Title: Bile acids in colon contents of vehicle-treated mice

This profile covers bile acids in colon contents of control mice from an antibiotic study, measured with a targeted bile acid panel. In the large intestine, resident bacteria deconjugate the taurine-linked bile acids secreted by the liver and turn them into secondary bile acids such as deoxycholic and lithocholic acid, and in mice also omega-muricholic and hyodeoxycholic acid.

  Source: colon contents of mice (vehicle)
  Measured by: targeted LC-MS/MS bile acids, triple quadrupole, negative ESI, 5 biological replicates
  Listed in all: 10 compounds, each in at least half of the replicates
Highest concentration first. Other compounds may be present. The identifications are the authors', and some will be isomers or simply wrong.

1. Deoxycholic acid
2. Omega-muricholic acid
3. Hyodeoxycholic acid
4. Lithocholic acid
5. Glycolithocholic acid
6. Tauroursodeoxycholic acid or Taurohyodeoxycholic acid
7. Taurolithocholic acid
8. Glycohyodeoxycholic acid or Glycoursodeoxycholic acid
9. Glycochenodeoxycholic acid
10. Glycodeoxycholic acid

Deoxycholic, omega-muricholic and hyodeoxycholic acids top the list, all formed by gut bacteria.